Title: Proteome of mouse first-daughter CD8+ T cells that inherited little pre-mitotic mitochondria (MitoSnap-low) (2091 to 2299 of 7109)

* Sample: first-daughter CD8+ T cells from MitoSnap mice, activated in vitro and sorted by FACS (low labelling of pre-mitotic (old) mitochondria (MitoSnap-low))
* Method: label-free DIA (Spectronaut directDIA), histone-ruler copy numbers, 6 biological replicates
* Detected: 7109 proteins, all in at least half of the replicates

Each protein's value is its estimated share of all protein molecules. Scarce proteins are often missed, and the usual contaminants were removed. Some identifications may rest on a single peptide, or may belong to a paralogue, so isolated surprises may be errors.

Rank,Gene,Name,Share (ppm)
2091,Ap3s1,AP-3 complex subunit sigma-1,28
2092,Urod,Uroporphyrinogen decarboxylase,28
2093,Kif2c,Kinesin-like protein KIF2C,28
2094,Mrpl9,Large ribosomal subunit protein bL9m,28
2095,Bcl2l1,Bcl-2-like protein 1,28
2096,Polr1d,DNA-directed RNA polymerases I and III subunit RPAC2,28
2097,Nsun5,28S rRNA (cytosine-C(5))-methyltransferase,28
2098,Glg1,Golgi apparatus protein 1,28
2099,Naxd,ATP-dependent (S)-NAD(P)H-hydrate dehydratase,28
2100,Rhoh,Rho-related GTP-binding protein RhoH,28
2101,Ube2z,Ubiquitin-conjugating enzyme E2 Z,28
2102,Aco1,Cytoplasmic aconitate hydratase,28
2103,Nucks1,Nuclear ubiquitous casein and cyclin-dependent kinase substrate 1,28
2104,Irf2bp2,Interferon regulatory factor 2-binding protein 2,27
2105,Mvd,Diphosphomevalonate decarboxylase,27
2106,Nup58,Nucleoporin p58/p45,27
2107,Elp2,Elongator complex protein 2,27
2108,Smarca4,SWI/SNF-related matrix-associated actin-dependent regulator of chromatin subfamily A member 4,27
2109,Vps36,Vacuolar protein-sorting-associated protein 36,27
2110,Rsbn1,Lysine-specific demethylase 9,27
2111,Bri3bp,BRI3-binding protein,27
2112,Tmem97,Sigma intracellular receptor 2,27
2113,H2bc26,Histone H2B type 3-B,27
2114,Nol9,Polynucleotide 5'-hydroxyl-kinase NOL9,27
2115,Tmem43,Transmembrane protein 43,27
2116,Selenot,Thioredoxin reductase-like selenoprotein T,27
2117,Gmppa,Mannose-1-phosphate guanylyltransferase regulatory subunit alpha,27
2118,Ndufab1,"Acyl carrier protein, mitochondrial",27
2119,Glrx5,"Glutaredoxin-related protein 5, mitochondrial",27
2120,Senp2,Sentrin-specific protease 2,27
2121,Snx2,Sorting nexin-2,27
2122,Cd247,T-cell surface glycoprotein CD3 zeta chain,27
2123,Hspa4l,Heat shock 70 kDa protein 4L,27
2124,Ppp3r1,Calcineurin subunit B type 1,27
2125,Nup88,Nuclear pore complex protein Nup88,27
2126,Atp2a3,Sarcoplasmic/endoplasmic reticulum calcium ATPase 3,27
2127,Aaas,Aladin,27
2128,Isca2,"Iron-sulfur cluster assembly 2 homolog, mitochondrial",27
2129,Eri1,3'-5' exoribonuclease 1,27
2130,Ilkap,Integrin-linked kinase-associated serine/threonine phosphatase 2C,27
2131,Pigs,GPI-anchor transamidase component PIGS,27
2132,Mrps21,Small ribosomal subunit protein bS21m,27
2133,Pola2,DNA polymerase alpha subunit B,27
2134,Xpo7,Exportin-7,27
2135,Kif2a,Kinesin-like protein KIF2A,27
2136,Ranbp9,Ran-binding protein 9,27
2137,Arhgap45,Rho GTPase-activating protein 45,27
2138,Pcyt2,Ethanolamine-phosphate cytidylyltransferase,27
2139,Mapk3,Mitogen-activated protein kinase 3,27
2140,Kif11,Kinesin-like protein KIF11,27
2141,Pmvk,Phosphomevalonate kinase,27
2142,Mta3,Metastasis-associated protein MTA3,27
2143,Hdgfl2,Hepatoma-derived growth factor-related protein 2,27
2144,Tm9sf2,Transmembrane 9 superfamily member 2,27
2145,Zc3hc1,Zinc finger C3HC-type protein 1,27
2146,Dync1i2,Cytoplasmic dynein 1 intermediate chain 2,27
2147,Gmpr2,GMP reductase 2,27
2148,Larp4b,La-related protein 4B,27
2149,Cd3g,T-cell surface glycoprotein CD3 gamma chain,27
2150,Pepd,Xaa-Pro dipeptidase,27
2151,Surf2,Surfeit locus protein 2,26
2152,Rnpep,Aminopeptidase B,26
2153,Ctps2,CTP synthase 2,26
2154,H2-Q7,"H-2 class I histocompatibility antigen, Q7 alpha chain",26
2155,Eif1ad,Probable RNA-binding protein EIF1AD,26
2156,Son,Protein SON,26
2157,Mrpl27,Large ribosomal subunit protein bL27m,26
2158,Usp4,Ubiquitin carboxyl-terminal hydrolase 4,26
2159,Mrpl4,Large ribosomal subunit protein uL4m,26
2160,Wasf2,Actin-binding protein WASF2,26
2161,Bnip1,Vesicle transport protein SEC20,26
2162,Vcl,Vinculin,26
2163,Plek,Pleckstrin,26
2164,Camk2d,Calcium/calmodulin-dependent protein kinase type II subunit delta,26
2165,Mrps10,Small ribosomal subunit protein uS10m,26
2166,Ube2e1,Ubiquitin-conjugating enzyme E2 E1,26
2167,Ago2,Protein argonaute-2,26
2168,Mrps26,Small ribosomal subunit protein mS26,26
2169,Slc7a1,High affinity cationic amino acid transporter 1,26
2170,Vat1,Synaptic vesicle membrane protein VAT-1 homolog,26
2171,Ap2a2,AP-2 complex subunit alpha-2,26
2172,Oard1,ADP-ribose glycohydrolase OARD1,26
2173,Bak1,Bcl-2 homologous antagonist/killer,26
2174,Rpf1,Ribosome production factor 1,26
2175,Agk,"Acylglycerol kinase, mitochondrial",26
2176,Cltb,Clathrin light chain B,26
2177,Ripk3,Receptor-interacting serine/threonine-protein kinase 3,26
2178,Syf2,Pre-mRNA-splicing factor SYF2,26
2179,Tbl2,Transducin beta-like protein 2,26
2180,Carhsp1,Calcium-regulated heat stable protein 1,26
2181,Cox6a1,"Cytochrome c oxidase subunit 6A1, mitochondrial",26
2182,Chaf1b,Chromatin assembly factor 1 subunit B,26
2183,Lmna,Prelamin-A/C,26
2184,Mettl16,RNA N(6)-adenosine-methyltransferase METTL16,26
2185,Polk,DNA polymerase kappa,26
2186,Emc1,ER membrane protein complex subunit 1,26
2187,Ezh2,Histone-lysine N-methyltransferase EZH2,26
2188,Flii,Protein flightless-1 homolog,26
2189,Cdc34,Ubiquitin-conjugating enzyme E2 R1,26
2190,Fbln1,Fibulin-1,26
2191,Qtrt2,Queuine tRNA-ribosyltransferase accessory subunit 2,26
2192,Plscr1,Phospholipid scramblase 1,26
2193,Ube2g1,Ubiquitin-conjugating enzyme E2 G1,26
2194,Enoph1,Enolase-phosphatase E1,26
2195,Gna13,Guanine nucleotide-binding protein subunit alpha-13,26
2196,Gbp5,Guanylate-binding protein 5,26
2197,Scp2,Sterol carrier protein 2,26
2198,Osbpl8,Oxysterol-binding protein-related protein 8,26
2199,Tut4,Terminal uridylyltransferase 4,26
2200,Isg20l2,Interferon-stimulated 20 kDa exonuclease-like 2,25
2201,Fdxr,"NADPH:adrenodoxin oxidoreductase, mitochondrial",25
2202,Orc5,Origin recognition complex subunit 5,25
2203,Ckap5,Cytoskeleton-associated protein 5,25
2204,Kti12,Protein KTI12 homolog,25
2205,Pycr1,"Pyrroline-5-carboxylate reductase 1, mitochondrial",25
2206,Arhgef7,Rho guanine nucleotide exchange factor 7,25
2207,Chmp1a,Charged multivesicular body protein 1a,25
2208,Pola1,DNA polymerase alpha catalytic subunit,25
2209,Toe1,Target of EGR1 protein 1,25
2210,Mrps17,Small ribosomal subunit protein uS17m,25
2211,Smpd4,Sphingomyelin phosphodiesterase 4,25
2212,Spout1,28S rRNA (uridine-N(3))-methyltransferase,25
2213,Nenf,Neudesin,25
2214,Tomm70,Mitochondrial import receptor subunit TOM70,25
2215,Nop9,Nucleolar protein 9,25
2216,Eif2ak2,"Interferon-induced, double-stranded RNA-activated protein kinase",25
2217,Dbt,"Lipoamide acyltransferase component of branched-chain alpha-keto acid dehydrogenase complex, mitochondrial",25
2218,Ccdc50,Coiled-coil domain-containing protein 50,25
2219,Rnf114,E3 ubiquitin-protein ligase RNF114,25
2220,Ndrg1,Protein NDRG1,25
2221,Get4,Golgi to ER traffic protein 4 homolog,25
2222,Max,Protein max,25
2223,Yars2,"Tyrosine--tRNA ligase, mitochondrial",25
2224,Ythdf2,YTH domain-containing family protein 2,25
2225,Trmt1,tRNA (guanine(26)-N(2))-dimethyltransferase,25
2226,Apeh,Acylamino-acid-releasing enzyme,25
2227,Vamp2,Vesicle-associated membrane protein 2,25
2228,Mob3a,MOB kinase activator 3A,25
2229,Fundc2,FUN14 domain-containing protein 2,25
2230,Sec63,Translocation protein SEC63 homolog,25
2231,Cdk2ap1,Cyclin-dependent kinase 2-associated protein 1,25
2232,Dnajc11,DnaJ homolog subfamily C member 11,25
2233,Serf2,Small EDRK-rich factor 2,25
2234,Dda1,DET1- and DDB1-associated protein 1,25
2235,Eps15,Epidermal growth factor receptor substrate 15,25
2236,Dohh,Deoxyhypusine hydroxylase,25
2237,Gorasp2,Golgi reassembly-stacking protein 2,25
2238,Def6,Differentially expressed in FDCP 6,25
2239,Lamtor3,Ragulator complex protein LAMTOR3,25
2240,Ddx20,Probable ATP-dependent RNA helicase DDX20,25
2241,Ndufa6,NADH dehydrogenase [ubiquinone] 1 alpha subcomplex subunit 6,25
2242,Dennd2d,DENN domain-containing protein 2D,25
2243,Commd3,COMM domain-containing protein 3,25
2244,Hmgn5,High mobility group nucleosome-binding domain-containing protein 5,25
2245,Akt1,RAC-alpha serine/threonine-protein kinase,25
2246,Tpx2,Targeting protein for Xklp2,25
2247,Lsm14b,Protein LSM14 homolog B,25
2248,Gemin2,Gem-associated protein 2,25
2249,Nmral1,NmrA-like family domain-containing protein 1,25
2250,Rpl37,Large ribosomal subunit protein eL37,25
2251,Ndufb5,"NADH dehydrogenase [ubiquinone] 1 beta subcomplex subunit 5, mitochondrial",25
2252,Decr1,"2,4-dienoyl-CoA reductase [(3E)-enoyl-CoA-producing], mitochondrial",25
2253,Tk1,"Thymidine kinase, cytosolic",25
2254,Napg,Gamma-soluble NSF attachment protein,25
2255,Acot2,"Acyl-coenzyme A thioesterase 2, mitochondrial",24
2256,Coro7,Coronin-7,24
2257,Pold3,DNA polymerase delta subunit 3,24
2258,Poldip2,Polymerase delta-interacting protein 2,24
2259,Ddx10,Probable ATP-dependent RNA helicase DDX10,24
2260,Dhrs4,Dehydrogenase/reductase SDR family member 4,24
2261,Tex10,Testis-expressed protein 10,24
2262,Sh3glb1,Endophilin-B1,24
2263,Pias4,E3 SUMO-protein ligase PIAS4,24
2264,Mrpl37,Large ribosomal subunit protein mL37,24
2265,Bud23,18S rRNA (guanine-N(7))-methyltransferase,24
2266,Tnpo3,Transportin-3,24
2267,Stard4,StAR-related lipid transfer protein 4,24
2268,Gid8,Glucose-induced degradation protein 8 homolog,24
2269,Plp2,Proteolipid protein 2,24
2270,Stag2,Cohesin subunit SA-2,24
2271,Gdi1,Rab GDP dissociation inhibitor alpha,24
2272,Coq6,"Ubiquinone biosynthesis monooxygenase COQ6, mitochondrial",24
2273,Nckap1l,Nck-associated protein 1-like,24
2274,Adpgk,ADP-dependent glucokinase,24
2275,C1d,Nuclear nucleic acid-binding protein C1D,24
2276,Yme1l1,ATP-dependent zinc metalloprotease YME1L1,24
2277,Ppa2,"Inorganic pyrophosphatase 2, mitochondrial",24
2278,Cnot2,CCR4-NOT transcription complex subunit 2,24
2279,Ahcyl2,Putative adenosylhomocysteinase 3,24
2280,Ergic1,Endoplasmic reticulum-Golgi intermediate compartment protein 1,24
2281,Cdk9,Cyclin-dependent kinase 9,24
2282,Babam2,BRISC and BRCA1-A complex member 2,24
2283,Mecr,"Enoyl-[acyl-carrier-protein] reductase, mitochondrial",24
2284,Sec31a,Protein transport protein Sec31A,24
2285,Mphosph6,M-phase phosphoprotein 6,24
2286,Apool,MICOS complex subunit Mic27,24
2287,Pacsin2,Protein kinase C and casein kinase substrate in neurons protein 2,24
2288,Pde12,"2',5'-phosphodiesterase 12",24
2289,Twf1,Twinfilin-1,24
2290,G6pc3,Glucose-6-phosphatase 3,24
2291,Tgfb1,Transforming growth factor beta-1 proprotein,24
2292,Rfc1,Replication factor C subunit 1,24
2293,Arih1,E3 ubiquitin-protein ligase ARIH1,24
2294,Mrpl55,Large ribosomal subunit protein mL55,24
2295,Fam177a1,Protein FAM177A1,24
2296,Mrps35,Small ribosomal subunit protein mS35,24
2297,Plec,Plectin,24
2298,Trmt61a,tRNA (adenine(58)-N(1))-methyltransferase catalytic subunit TRMT61A,24
2299,Dctn3,Dynactin subunit 3,24